Equus caballus OLFML1 – Olfactomedin like 1

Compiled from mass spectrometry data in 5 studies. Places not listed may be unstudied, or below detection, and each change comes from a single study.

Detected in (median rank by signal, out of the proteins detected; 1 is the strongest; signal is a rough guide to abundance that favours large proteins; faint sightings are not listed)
  common digital extensor tendon; no. 99 of 3800 (1 study)
  superficial digital flexor tendon; no. 360 of 4600 (1 study)
  deep digital flexor tendon; no. 330 of 3900 (1 study)
  dental pulp; no. 250 of 880 (1 study)
  articular cartilage; no. 620 of 3000 (1 study)
  endometrium; no. 720 of 2000 (1 study)
  right atrium; no. 2500 of 4800 (1 study)
  right ventricle; no. 2600 of 4600 (1 study)
  left atrium; no. 3200 of 4500 (1 study)

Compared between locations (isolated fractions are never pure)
  Equus caballus; deep digital flexor tendon vs common digital extensor tendon: 4.3x lower (n=19)
  Equus caballus; superficial digital flexor tendon vs common digital extensor tendon: 4.1x lower (n=19)